Mpeg1 Macrophage-expressed gene 1 protein, Rattus norvegicus

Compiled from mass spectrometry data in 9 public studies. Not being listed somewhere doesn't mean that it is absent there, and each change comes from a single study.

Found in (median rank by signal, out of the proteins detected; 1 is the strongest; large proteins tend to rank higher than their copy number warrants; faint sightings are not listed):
- biotube graft [#960 of 1600 (1 study)]
- NR8383 cells [#2400 of 6000 (1 study)]
- liver [#2300 of 3800 (4 studies, 1200 to 2700)]

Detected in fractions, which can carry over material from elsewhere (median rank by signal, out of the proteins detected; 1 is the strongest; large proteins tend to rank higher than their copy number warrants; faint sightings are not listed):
- liver, microsomes [#1200 of 5400 (1 study)]

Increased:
- NHE6 knockout vs wild type, in hippocampus of 8.5-month-old male rats: 1.6× (n=7)
- 3 h after oleic acid vs before treatment, in lung tissue of rats: 2.2× (n=3)
- 6 h after oleic acid vs before treatment, in lung tissue of rats: 1.9× (n=3)
- 24 h after oleic acid vs before treatment, in lung tissue of rats: 2× (n=3)